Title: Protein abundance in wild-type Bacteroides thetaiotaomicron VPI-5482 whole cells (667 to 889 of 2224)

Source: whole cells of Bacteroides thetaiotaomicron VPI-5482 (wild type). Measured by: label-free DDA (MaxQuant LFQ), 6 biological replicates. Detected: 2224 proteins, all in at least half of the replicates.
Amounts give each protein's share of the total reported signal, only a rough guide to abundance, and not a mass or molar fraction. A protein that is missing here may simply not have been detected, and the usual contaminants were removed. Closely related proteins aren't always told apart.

- BT_3960 (Alpha-1,2-mannosidase-like protein) | 240 ppm
- BT_3254 (Dipeptidyl peptidase IV) | 240 ppm
- BT_1911 (7-alpha-hydroxysteroid dehydrogenase) | 240 ppm
- BT_0587 (Prolyl oligopeptidase family protein) | 240 ppm
- BT_2274 (Translation initiation factor IF-2) | 230 ppm
- BT_1042 (SusC homolog) | 230 ppm
- BT_1477 (Fucose isomerase) | 230 ppm
- BT_1370 (NAD dependent nucleotide-diphosphate-sugar epimerase) | 230 ppm
- BT_0149 (Peptidase) | 230 ppm
- gcvH (Glycine cleavage system H protein) | 230 ppm
- BT_4660 (SusC homolog) | 230 ppm
- prfC (Peptide chain release factor 3 (RF-3)) | 230 ppm
- BT_3848 (Peptidyl-prolyl cis-trans isomerase) | 230 ppm
- BT_3320 (Dihydrodipicolinate reductase) | 230 ppm
- BT_3788 (SusC homolog) | 230 ppm
- BT_3552 (Peptide chain release factor RF-2) | 230 ppm
- kduI1 (4-deoxy-L-threo-5-hexosulose-uronate ketol-isomerase 1) | 230 ppm
- BT_0832 (phosphoserine phosphatase (EC 3.1.3.3) (O-phosphoserine phosphohydrolase)) | 230 ppm
- BT_4755 (Putative two-component system sensor histidine kinase, putative heat shock protein) | 230 ppm
- BT_1956 (Putative cell surface protein) | 230 ppm
- BT_2364 (SusC homolog) | 230 ppm
- BT_4310 (NADPH-dependent glutamate synthase small chain) | 230 ppm
- BT_0164 (Putative outer membrane protein, alpha-2-macroglobulin-like protein) | 230 ppm
- cmk (Cytidylate kinase) | 230 ppm
- lysA (Diaminopimelate decarboxylase) | 230 ppm
- BT_3247 (DUF2723 domain-containing protein) | 230 ppm
- BT_1341 (UDP-glucose 6-dehydrogenase (EC 1.1.1.22)) | 220 ppm
- BT_3734 (Oxidoreductase) | 220 ppm
- BT_3410 (UPF0145 protein BT_3410) | 220 ppm
- yidC (Membrane protein insertase YidC) | 220 ppm
- BT_1487 (Quinonprotein alcohol dehydrogenase-like protein) | 220 ppm
- BT_1146 (Putative metallo-beta-lactamase) | 220 ppm
- BT_0406 (DUF3618 domain-containing protein) | 220 ppm
- BT_2170 (Lipoprotein) | 220 ppm
- hisI (Histidine biosynthesis bifunctional protein HisIE) | 220 ppm
- BT_4690 (Alpha-amylase) | 220 ppm
- BT_0820 (Hydrolase) | 220 ppm
- BT_3303 (ATP-dependent RNA helicase) | 220 ppm
- BT_0318 (SusD homolog) | 220 ppm
- BT_0569 (Putative acylhydrolase) | 220 ppm
- BT_3767 (Lactaldehyde reductase) | 220 ppm
- BT_2051 (Acetyltransferase-like, GNAT family) | 220 ppm
- BT_1085 (Putative lipoprotein) | 220 ppm
- BT_3567 (Periplasmic beta-glucosidase) | 220 ppm
- pyrI (Aspartate carbamoyltransferase regulatory chain) | 220 ppm
- BT_1358 (Putative transcriptional regulator) | 220 ppm
- BT_0700 (GTP pyrophosphokinase) | 220 ppm
- nqrB (Na(+)-translocating NADH-quinone reductase subunit B) | 220 ppm
- BT_1486 (Quinoprotein amine dehydrogenase-like protein) | 220 ppm
- BT_3579 (DNA topoisomerase (ATP-hydrolyzing) (EC 5.6.2.2)) | 220 ppm
- BT_3745 (PCMD domain-containing protein) | 220 ppm
- BT_2262 (DUF5012 domain-containing protein) | 210 ppm
- BT_2401 (Threonine synthase (EC 4.2.3.1)) | 210 ppm
- BT_0873 (Putative sulfatase) | 210 ppm
- miaB (tRNA-2-methylthio-N(6)-dimethylallyladenosine synthase) | 210 ppm
- BT_3569 (SusC homolog) | 210 ppm
- BT_0769 (DUF2461 domain-containing protein) | 210 ppm
- BT_2791 (Uracil phosphoribosyltransferase) | 210 ppm
- ftsZ (Cell division protein FtsZ) | 210 ppm
- BT_0598 (Putative nucleoside-diphosphate sugar epimerases/dehydrase) | 210 ppm
- BT_1846 (Putative dipeptidyl-peptidase III) | 210 ppm
- BT_3612 (Peptidyl-prolyl cis-trans isomerase (EC 5.2.1.8)) | 210 ppm
- rimP (Ribosome maturation factor RimP) | 210 ppm
- BT_1916 (Putative methylmalonyl-CoA decarboxylase biotin) | 210 ppm
- BT_2688 (Outer membrane efflux protein) | 210 ppm
- BT_2679 (Putative ion-channel protein, putative oxidoreductase) | 210 ppm
- apt (Adenine phosphoribosyltransferase) | 210 ppm
- BT_0558 (Mannose-1-phosphate guanylyltransferase) | 210 ppm
- glsB (Glycine N(alpha)-acyltransferase) | 210 ppm
- BT_1908 (Lipoprotein) | 210 ppm
- BT_4375 (Transcriptional regulator) | 210 ppm
- BT_3386 (ABC transporter, ATP-binding protein) | 210 ppm
- BT_2554 (Putative DNA-binding protein) | 210 ppm
- BT_4338 (CRP family transcriptional regulator with cAMP-binding domain) | 210 ppm
- BT_2627 (Putative cell surface protein, have conserved domain) | 210 ppm
- BT_0315 (Vitellogenin II) | 210 ppm
- fmt (Methionyl-tRNA formyltransferase) | 200 ppm
- BT_1500 (Ribonuclease G) | 200 ppm
- BT_3806 (Translocation/assembly module TamB) | 200 ppm
- BT_2117 (Outer membrane protein, putative) | 200 ppm
- BT_1681 (Putative carbonic anhydrase) | 200 ppm
- pdxJ (Pyridoxine 5'-phosphate synthase) | 200 ppm
- BT_1539 (Cytidine deaminase) | 200 ppm
- BT_3984 (SusD homolog) | 200 ppm
- nnrD (NAD(P)H-hydrate epimerase (EC 5.1.99.6)]) | 200 ppm
- BT_0256 (Phage protein) | 200 ppm
- argB (Acetylglutamate kinase) | 200 ppm
- BT_1058 (Two-component system sensor histidine kinase) | 200 ppm
- BT_0242 (Putative polysaccharide deacetylase) | 200 ppm
- BT_3998 (GTP pyrophosphokinase) | 200 ppm
- BT_4259 (Carboxy-terminal processing protease) | 200 ppm
- BT_0186 (Thiol:disulfide interchange protein dsbD) | 200 ppm
- BT_1336 (Putative translation initiation inhibitor) | 200 ppm
- BT_0328 (Porin) | 200 ppm
- BT_1954 (Putative surface layer protein) | 200 ppm
- BT_1037 (Concanavalin A-like lectin/glucanase) | 200 ppm
- BT_4240 (APH domain-containing protein) | 190 ppm
- BT_2758 (Phosphate-selective porin O and P) | 190 ppm
- BT_3821 (Methylenetetrahydrofolate reductase (EC 1.5.1.20)) | 190 ppm
- BT_0693 (Putative ABC transport system, membrane protein) | 190 ppm
- BT_0875 (Beta-ureidopropionase) | 190 ppm
- BT_4128 (Putative Sua5/yciO/yrdC family protein) | 190 ppm
- BT_4590 (DUF3276 family protein) | 190 ppm
- BT_1439 (SusD homolog) | 190 ppm
- BT_0792 (Xylulose kinase (Xylulokinase)) | 190 ppm
- BT_4582 (Amidophosphoribosyltransferase (ATase) (EC 2.4.2.14) (Glutamine phosphoribosylpyrophosphate amidotransferase)) | 190 ppm
- BT_4457 (LUD_dom domain-containing protein) | 190 ppm
- BT_3413 (DUF5723 domain-containing protein) | 190 ppm
- atpF (ATP synthase subunit b) | 190 ppm
- BT_2430 (Hexokinase type III) | 190 ppm
- cysQ (3'(2'),5'-bisphosphate nucleotidase CysQ) | 190 ppm
- BT_3934 (Putative phospho-2-dehydro-3-deoxyheptonate aldolase/chorismate mutase) | 190 ppm
- coaBC (Phosphopantothenate--cysteine ligase (EC 6.3.2.5) (CoaB) (Phosphopantothenoylcysteine synthetase) (PPC synthetase) (PPC-S)]) | 190 ppm
- BT_1238 (Putative RNA binding protein with S1 RNA-binding domain) | 190 ppm
- BT_3782 (Glycoside hydrolase family 73) | 190 ppm
- BT_1551 (Peptidase M1A and M12B) | 190 ppm
- BT_0958 (Two-component system sensor histidine kinase/response regulator, hybrid (One component system)) | 190 ppm
- mnmE (tRNA modification GTPase MnmE) | 190 ppm
- BT_3551 (Putative zinc protease) | 190 ppm
- BT_3927 (DUF1599 domain-containing protein) | 190 ppm
- BT_1952 (Fe3+ ABC transporter, periplasmic iron-binding protein) | 190 ppm
- BT_4553 (NAD-dependent epimerase/dehydratase) | 180 ppm
- BT_3184 (L-aspartate oxidase (EC 1.4.3.16)) | 180 ppm
- BT_2034 (Two-component system response regulator) | 180 ppm
- menD (2-succinyl-5-enolpyruvyl-6-hydroxy-3-cyclohexene-1-carboxylate synthase) | 180 ppm
- dapA (4-hydroxy-tetrahydrodipicolinate synthase (HTPA synthase) (EC 4.3.3.7)) | 180 ppm
- BT_2418 (START_2 domain-containing protein) | 180 ppm
- BT_3758 (Acetylornithine aminotransferase) | 180 ppm
- BT_3971 (Glutathione peroxidase) | 180 ppm
- BT_0217 (Nitroreductase-like protein) | 180 ppm
- cobB (NAD-dependent protein deacylase) | 180 ppm
- BT_3470 (Putative dehydrogenase) | 180 ppm
- BT_3181 (Putative sulfate transporter, permease) | 180 ppm
- atpG (ATP synthase gamma chain) | 180 ppm
- BT_1296 (V-type ATP synthase subunit I) | 180 ppm
- lgt (Phosphatidylglycerol--prolipoprotein diacylglyceryl transferase) | 180 ppm
- BT_2043 (DUF6249 domain-containing protein) | 180 ppm
- BT_2798 (Carboxy-terminal processing protease) | 180 ppm
- BT_1300 (DUF2764 domain-containing protein) | 180 ppm
- BT_3406 (ABC transporter permease) | 180 ppm
- BT_1294 (Glycogen [starch] synthase, glycosyltransferase) | 180 ppm
- nuoB (NADH-quinone oxidoreductase subunit B) | 180 ppm
- BT_3948 (DHH domain-containing protein) | 180 ppm
- BT_2142 (MlaD domain-containing protein) | 180 ppm
- BT_1578 (Putative metal dependent hydrolase) | 180 ppm
- BT_4586 (Histidine triad (HIT) protein) | 180 ppm
- BT_1071 (N-acetyltransferase domain-containing protein) | 180 ppm
- ispG (4-hydroxy-3-methylbut-2-en-1-yl diphosphate synthase (flavodoxin)) | 180 ppm
- BT_0697 (Putative phosphatase/phosphohexomutase) | 180 ppm
- BT_0743 (peptidoglycan glycosyltransferase (EC 2.4.1.129)) | 170 ppm
- BT_3550 (Putative long-chain-fatty-acid--CoA ligase) | 170 ppm
- BT_1452 (Putative outer membrane protein) | 170 ppm
- BT_4211 (phosphoribosylformylglycinamidine cyclo-ligase (EC 6.3.3.1) (AIR synthase) (Phosphoribosyl-aminoimidazole synthetase)) | 170 ppm
- BT_4512 (Putative zinc-type alcohol dehydrogenase) | 170 ppm, found in 5 of 6
- BT_1476 (Aspartate aminotransferase) | 170 ppm
- ddl (D-alanine--D-alanine ligase) | 170 ppm
- BT_4611 (Putative bacterioferritin co-migratory protein) | 170 ppm
- BT_1363 (DNA Pol III Epsilon Chain) | 170 ppm
- BT_1549 (Dipeptidase (EC 3.4.-.-)) | 170 ppm
- BT_0876 (Putative deiminase) | 170 ppm
- BT_3689 (LPG_synthase_C domain-containing protein) | 170 ppm
- BT_3781 (Metal-independent alpha-mannosidase) | 170 ppm
- BT_1203 (Putative UDP-N-acetylglucosamine 2-epimerase) | 170 ppm
- ligA (DNA ligase) | 170 ppm
- BT_0907 (BatA) | 170 ppm
- BT_1811 (MerR HTH family regulatory protein) | 170 ppm
- BT_2001 (Zinc metalloprotease (EC 3.4.24.-)) | 170 ppm
- BT_3183 (DUF4884 domain-containing protein) | 170 ppm
- BT_1532 (ABC transporter permease) | 170 ppm
- map (Methionine aminopeptidase (MAP) (MetAP) (EC 3.4.11.18) (Peptidase M)) | 170 ppm
- BT_3792 (Putative alpha-1,6-mannanase) | 170 ppm
- BT_1696 (Oxaloacetate decarboxylase beta chain) | 170 ppm
- BT_0573 (Lipoprotein protein, putative) | 170 ppm
- BT_0831 (ATP-dependent RNA helicase) | 170 ppm
- BT_0804 (Putative carbon-nitrogen hydrolase) | 170 ppm
- BT_0429 (Indolepyruvate oxidoreductase subunit iorB) | 170 ppm
- BT_4262 (Peptidyl-dipeptidase) | 170 ppm
- BT_2207 (tRNA threonylcarbamoyladenosine biosynthesis protein TsaE (t(6)A37 threonylcarbamoyladenosine biosynthesis protein TsaE)) | 170 ppm
- BT_3784 (Putative alpha-1,2-mannosidase) | 170 ppm
- argC (N-acetyl-gamma-glutamyl-phosphate reductase) | 170 ppm
- BT_0346 (Ribose 5-phosphate isomerase B) | 170 ppm
- BT_3783 (Putative endonuclease/exonuclease/phosphatase family protein) | 170 ppm
- susB (Glucan 1,4-alpha-glucosidase SusB) | 170 ppm
- BT_2577 (Peptidase, trypsin-like serine and cysteine) | 170 ppm
- BT_2528 (Putative Na+-dependent phosphate transporter) | 170 ppm
- BT_1971 (Catalase (EC 1.11.1.6)) | 170 ppm
- BT_0236 (Dipeptidyl-peptidase (EC 3.4.14.-)) | 170 ppm
- BT_2625 (SusD homolog) | 170 ppm
- murC (UDP-N-acetylmuramate--L-alanine ligase (EC 6.3.2.8) (UDP-N-acetylmuramoyl-L-alanine synthetase)) | 160 ppm
- BT_4001 (Putative chromosome partitioning protein parB) | 160 ppm
- BT_2049 (Transcriptional regulator) | 160 ppm
- ispF (2-C-methyl-D-erythritol 2,4-cyclodiphosphate synthase) | 160 ppm
- BT_1737 (Putative secreted protein) | 160 ppm
- BT_3003 (Toll-Interleukin receptor) | 160 ppm
- BT_3962 (Glycoside hydrolase family 92) | 160 ppm
- BT_0829 (UDP-glucose 6-dehydrogenase (EC 1.1.1.22)) | 160 ppm
- BT_0673 (NADP(H) oxidoreductase) | 160 ppm
- BT_3879 (Putative translation initiation factor SUI1) | 160 ppm
- BT_4537 (DUF262 domain-containing protein) | 160 ppm
- BT_0911 (Putative integration host factor IHF alpha subunit) | 160 ppm
- BT_4370 (Putative hemolysin) | 160 ppm
- BT_2269 (SusD homolog) | 160 ppm
- BT_1084 (DUF4923 domain-containing protein) | 160 ppm
- BT_3839 (ABC transporter ATP-binding protein) | 160 ppm
- BT_1554 (Alanine dehydrogenase (EC 1.4.1.1)) | 160 ppm
- BT_4530 (ATP-dependent DNA helicase recG) | 160 ppm
- BT_1040 (SusC homolog) | 160 ppm
- BT_0539 (Putative Na+/sulphate transporter) | 160 ppm
- BT_0250 (Dihydroorotase (DHOase)) | 160 ppm
- BT_0452 (SusC homolog) | 160 ppm
- BT_0321 (Cytidine/deoxycytidylate deaminase) | 160 ppm
- BT_1552 (SusC homolog) | 160 ppm
- BT_3648 (Putative modulator of DNA gyrase) | 160 ppm
- BT_4695 (Outer membrane efflux protein) | 160 ppm
- BT_4131 (Putative haloacid dehalogenase-like hydrolase) | 160 ppm
- BT_1828 (Conserved protein, with a weak D-galactarate dehydratase/altronate hydrolase domain) | 160 ppm
- BT_1411 (Methylated-DNA--protein-cysteine methyltransferase (EC 2.1.1.63) (6-O-methylguanine-DNA methyltransferase) (MGMT) (O-6-methylguanine-DNA-alkyltransferase)) | 160 ppm
- BT_2850 (Putative two-component system sensor histidine kinase) | 160 ppm
- BT_0185 (Stress responsive A/B barrel domain-like protein) | 150 ppm
- BT_3366 (Glycoside transferase family 2) | 150 ppm
- BT_0773 (Alpha-amylase 3) | 150 ppm
- BT_0678 (Cation efflux system protein czcC) | 150 ppm
- clpX (ATP-dependent Clp protease ATP-binding subunit ClpX) | 150 ppm